**At3g46220, E3 UFM1-protein ligase 1 homolog, Arabidopsis thaliana [Q9LX73]**

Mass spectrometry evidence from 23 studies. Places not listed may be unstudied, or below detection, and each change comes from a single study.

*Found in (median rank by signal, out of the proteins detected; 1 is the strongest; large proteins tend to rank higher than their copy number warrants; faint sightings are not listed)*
• seed — #2400 of 7800 (1 study)
• dry seed — #1500 of 2800 (1 study)
• cell suspension culture — #2000 of 4800 (1 study)
• mature pollen — #1800 of 3700 (1 study)
• root — #2600 of 6600 (5 studies, 2500 to 4700)
• seedling — #2500 of 5400 (6 studies, 1600 to 4300)
• cultured cells — #2700 of 5100 (2 studies, 2300 to 3000)
• leaf — #2700 of 4300 (1 study)
• shoot — #3200 of 6100 (2 studies, 3000 to 3400)
• whole plant — #3400 of 6500 (3 studies, 3200 to 3700)

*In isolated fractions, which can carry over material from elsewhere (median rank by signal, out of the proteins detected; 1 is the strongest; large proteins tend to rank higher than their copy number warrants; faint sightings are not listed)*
• root, plasma membrane — #1300 of 4800 (1 study)

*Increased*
• nitrogen starvation vs control with nitrogen, in atg8 nine-gene mutant, in Arabidopsis thaliana plants: 1.6x (n=4)

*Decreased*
• carbon starvation vs control with carbon, in atg5 knockout, in Arabidopsis thaliana plants: 1.6x (n=4)
• carbon starvation vs control with carbon, in atg8 nine-gene mutant, in Arabidopsis thaliana plants: 1.9x (n=4)

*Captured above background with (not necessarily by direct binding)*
• PNET1-TurboID pull-down vs wild type, in streptavidin pull-downs of biotinylated proteins from 4-day-old Arabidopsis thaliana seedlings: quantified only in PNET1-TurboID (n=2)